Proteome changes after 4 h T cell receptor restimulation of mouse P14 cytotoxic T cells

Cytotoxic CD8+ T cells were generated in culture from P14 TCR-transgenic mice and maintained in IL-2. They were then restimulated with their cognate LCMV peptide gp33-41 for 4 h and compared with cells left unstimulated in IL-2. Restimulation of effector T cells rapidly triggers cytokine and chemokine production and the release of cytolytic granules.

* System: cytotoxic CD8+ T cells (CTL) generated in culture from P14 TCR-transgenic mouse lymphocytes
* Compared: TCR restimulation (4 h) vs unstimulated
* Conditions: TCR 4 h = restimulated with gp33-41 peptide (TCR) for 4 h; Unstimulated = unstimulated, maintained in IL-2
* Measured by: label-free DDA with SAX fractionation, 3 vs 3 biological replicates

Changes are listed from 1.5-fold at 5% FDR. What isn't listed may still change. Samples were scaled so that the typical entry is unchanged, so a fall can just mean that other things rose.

Of 6301 proteins compared, 52 were higher and 27 lower in “TCR 4 h” than in “Unstimulated”.

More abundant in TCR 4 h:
* Ifng, Interferon gamma [P01580]; 270×, 3/3 agree
* Tnf, Tumor necrosis factor [P06804]; 130×, 3/3 agree
* Kdm6b, Lysine-specific demethylase 6B [Q5NCY0]; 53×, 2/2 agree
* Chfr, E3 ubiquitin-protein ligase CHFR [Q810L3]; 50×, 2/2 agree
* Tnfsf9, Tumor necrosis factor ligand superfamily member 9 [P41274]; 49×, 2/2 agree
* Rgs1, Regulator of G-protein signaling 1 [Q9JL25]; 23×, 3/3 agree
* Sema7a, Semaphorin-7A [Q9QUR8]; 16×, 2/2 agree
* Junb, Transcription factor JunB [P09450]; 14×, 3/3 agree
* Tnfaip3, Tumor necrosis factor alpha-induced protein 3 [Q60769]; 12×, 3/3 agree
* Nab2, NGFI-A-binding protein 2 [Q61127]; 11×, 3/3 agree
* Ece1, Endothelin-converting enzyme 1 [Q4PZA2]; 11×, 3/3 agree
* Serpinb9, Leukocyte elastase inhibitor [O08797]; 11×, 3/3 agree
* Dnmt3a, DNA (cytosine-5)-methyltransferase 3A [O88508]; 8×, 3/3 agree
* Rel, Proto-oncogene c-Rel [P15307]; 8×, 3/3 agree
* Irf4, Interferon regulatory factor 4 [Q64287]; 6.8×, 3/3 agree
* Tnfsf11, Tumor necrosis factor ligand superfamily member 11 [O35235]; 5.7×, 3/3 agree
* Plek, Pleckstrin [Q9JHK5]; 5.3×, 3/3 agree
* Irf8, Interferon regulatory factor 8 [P23611]; 5.3×, 3/3 agree
* Gem, GTP-binding protein GEM [P55041]; 4.9×, 3/3 agree

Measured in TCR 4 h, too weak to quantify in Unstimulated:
* Nfkbid, NF-kappa-B inhibitor delta [Q2TB02]; 3/3 replicates
* Crtam, Cytotoxic and regulatory T-cell molecule [Q149L7]; 3/3 replicates
* Ccl3, C-C motif chemokine 3 [P10855]; 3/3 replicates
* Ccl1, C-C motif chemokine 1 [P10146]; 3/3 replicates
* Nr4a3, Nuclear receptor subfamily 4 group A member 3 [Q9QZB6]; 3/3 replicates
* Il3, Interleukin-3 [P01586]; 3/3 replicates
* Il2, Interleukin-2 [P04351]; 3/3 replicates
* Tnfsf14, Tumor necrosis factor ligand superfamily member 14 [Q9QYH9]; 3/3 replicates
* Xcl1, Lymphotactin [P47993]; 3/3 replicates
* Nr4a1, Nuclear receptor subfamily 4 group A member 1 [P12813]; 3/3 replicates
* Tagap, T-cell activation Rho GTPase-activating protein [B2RWW0]; 3/3 replicates
* Cd40lg, CD40 ligand [P27548]; 3/3 replicates
* Nr4a2, Nuclear receptor subfamily 4 group A member 2 [Q06219]; 3/3 replicates
* Egr2, E3 SUMO-protein ligase EGR2 [P08152]; 3/3 replicates
* Sla, Src-like-adapter [Q60898]; 3/3 replicates
* Ccl9, C-C motif chemokine 9 [P51670]; 3/3 replicates
* Cttnbp2nl, CTTNBP2 N-terminal-like protein [Q99LJ0]; 3/3 replicates
* Fos, Protein c-Fos [P01101]; 3/3 replicates
* Mllt11, Protein AF1q [P97783]; 3/3 replicates
* Dusp4, Dual specificity protein phosphatase 4 [Q8BFV3]; 3/3 replicates
* Zfp36l1, mRNA decay activator protein ZFP36L1 [P23950]; 3/3 replicates
* Actr6, Actin-related protein 6 [Q9D864]; 3/3 replicates
* Mfsd2a, Sodium-dependent lysophosphatidylcholine symporter 1 [Q9DA75]; 3/3 replicates
* Prdm1, PR domain zinc finger protein 1 [Q60636]; 3/3 replicates
* Il24, Interleukin-24 [Q925S4]; 3/3 replicates
* Gch1, GTP cyclohydrolase 1 [Q05915]; 3/3 replicates
* Jak2, Tyrosine-protein kinase JAK2 [Q62120]; 3/3 replicates
* Nrp1, Neuropilin-1 [P97333]; 3/3 replicates
* Relb, Transcription factor RelB [Q04863]; 3/3 replicates
* Camkk2, Calcium/calmodulin-dependent protein kinase kinase 2 [Q8C078]; 3/3 replicates
* Q91WE4, UPF0729 protein C18orf32 homolog; 3/3 replicates
* Vamp2, Vesicle-associated membrane protein 2 [P63044]; 3/3 replicates
* Alg13, UDP-N-acetylglucosamine transferase subunit ALG13 [Q9D8C3]; 3/3 replicates

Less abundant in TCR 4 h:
* Arhgap21, Rho GTPase-activating protein 21 [Q6DFV3]; 21×, 3/3 agree
* Pdcd4, Programmed cell death protein 4 [Q61823]; 20×, 3/3 agree
* Bicra, BRD4-interacting chromatin-remodeling complex-associated protein [F8VPZ9]; 18×, 3/3 agree
* Hexa, Beta-hexosaminidase subunit alpha [P29416]; 14×, 3/3 agree
* Il4r, Interleukin-4 receptor subunit alpha [P16382]; 12×, 3/3 agree
* Txnip, Thioredoxin-interacting protein [Q8BG60]; 8.9×, 3/3 agree
* Fgl2, Fibroleukin [P12804]; 8×, 3/3 agree
* Igfbp4, Insulin-like growth factor-binding protein 4 [P47879]; 7.8×, 3/3 agree
* Acp5, Tartrate-resistant acid phosphatase type 5 [Q05117]; 5.2×, 3/3 agree
* Ifi30, Gamma-interferon-inducible lysosomal thiol reductase [Q9ESY9]; 4.5×, 3/3 agree
* Ufm1, Ubiquitin-fold modifier 1 [P61961]; 4.5×, 3/3 agree
* Ctsz, Cathepsin Z [Q9WUU7]; 4.1×, 3/3 agree
* Ppt1, Palmitoyl-protein thioesterase 1 [O88531]; 4.1×, 3/3 agree
* Psap, Prosaposin [Q61207]; 4×, 3/3 agree
* Man2b2, Epididymis-specific alpha-mannosidase [O54782]; 3.7×, 3/3 agree
* Asah1, Acid ceramidase [Q9WV54]; 3.7×, 3/3 agree
* Klf13, Krueppel-like factor 13 [Q9JJZ6]; 3.5×, 3/3 agree
* Rnaset2b/Rnaset2a, Ribonuclease T2-B [C0HKG6]; 3.4×, 3/3 agree
* Pld3, 5'-3' exonuclease PLD3 [O35405]; 3.1×, 3/3 agree
* Ctsd, Cathepsin D [P18242]; 2.9×, 3/3 agree
* Lgals3bp, Galectin-3-binding protein [Q07797]; 2.9×, 3/3 agree
* Gzma, Granzyme A [P11032]; 2.8×, 3/3 agree
* Man2b1, Lysosomal alpha-mannosidase [O09159]; 2.8×, 3/3 agree
* Qdpr, Dihydropteridine reductase [Q8BVI4]; 2.8×, 3/3 agree
* Ctsb, Cathepsin B [P10605]; 2.7×, 3/3 agree
* Frmd8, FERM domain-containing protein 8 [Q3UFK8]; 2.7×, 3/3 agree
* Gzmb, Granzyme B(G,H) [P04187]; 2.4×, 3/3 agree

Cytokines and chemokines including interferon gamma, TNF, IL-2, IL-3, CCL1, CCL3, XCL1 and CD40 ligand rise or appear only after restimulation, together with the immediate-early NR4A nuclear receptors. Granzymes A and B, cathepsins, prosaposin and other lysosomal hydrolases fall. This is consistent with the exocytosis of cytolytic granules, which are secretory lysosomes, and not necessarily with reduced synthesis.